uspC, Universal stress protein C in Escherichia coli

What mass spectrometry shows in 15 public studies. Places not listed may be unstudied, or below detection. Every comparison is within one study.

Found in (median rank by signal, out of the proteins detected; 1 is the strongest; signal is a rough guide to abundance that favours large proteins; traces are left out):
• cultured cells [#1300 of 2300 (9 studies, middle half 890 to 1600)]
• biofilm [#1600 of 2500 (1 study)]
• biofilm (Proteus mirabilis with Escherichia coli) [#3000 of 5300 (1 study)]
• biofilm (Proteus mirabilis with Escherichia coli with Enterococcus faecalis) [#3200 of 5700 (1 study)]

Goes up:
• Escherichia coli BW25113 cultures carrying the pMW118 vector; ssrA deletion vs wild type, both with pMW118 vector: quantified only in ΔssrA (n=3)
• uropathogenic Escherichia coli CFT073 cells grown in MOPS glucose minimal medium; fur deletion vs wild type, anaerobic growth: 1.6× (n=3)
• Escherichia coli BW25113 cells grown anaerobically in LB with nitrate; tusA deletion vs wild type: quantified only in ΔtusA (n=3)
• Escherichia coli BW25113 cells grown in Mueller Hinton broth, exponential phase; tolC ybjP double deletion vs wild type, exponential phase: quantified only in ΔtolC ΔybjP exponential (n=3)

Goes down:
• uropathogenic Escherichia coli CFT073 cells grown in MOPS glucose minimal medium; aerobic vs anaerobic growth, wild type: 2× (n=3)
• Escherichia coli ATCC 25922 grown to early stationary phase in Mueller-Hinton broth; nitroxoline-resistant mutant M1 vs wild type: 2.1× (n=4)
• Escherichia coli ATCC 25922 grown to early stationary phase in Mueller-Hinton broth; nitroxoline-resistant mutant M7 vs wild type: 1.8× (n=4)
• Escherichia coli ATCC 25922 grown to early stationary phase in Mueller-Hinton broth; nitroxoline-resistant mutant M10 vs wild type: 4.7× (n=4)
• Escherichia coli K-12 MG1655 cultures; 5x rnpA49 amplification vs rnpA49 parent, both at 40 C: 1.5× (n=2)
• Escherichia coli ATCC 25922 cells grown in LB to early stationary phase; corramycin (0.125x MIC) vs DMSO: 2.1× (n=4)